Title: TGGT1_257750 (homocysteine s-methyltransferase domain-containing protein), Toxoplasma gondii

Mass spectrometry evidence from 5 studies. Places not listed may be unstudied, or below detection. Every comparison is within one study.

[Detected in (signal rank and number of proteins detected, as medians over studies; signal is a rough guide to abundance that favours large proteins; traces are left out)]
tachyzoites: no. 1400 of 4400 (3 studies, 1200 to 2100)
cultured cells: no. 1300 of 2600 (1 study)

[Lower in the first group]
1% oxygen vs 21% oxygen, in parasites with wild-type TgPRO [Toxoplasma gondii tachyzoites (RH dKU80 background) complemented with TgPRO, grown in human fibroblasts and isolated]: 1.6× (n=3)
1% oxygen vs 21% oxygen, in parasites with RNA-binding-deficient TgPRO mutant [Toxoplasma gondii tachyzoites (RH dKU80 background) complemented with TgPRO, grown in human fibroblasts and isolated]: 1.5× (n=3)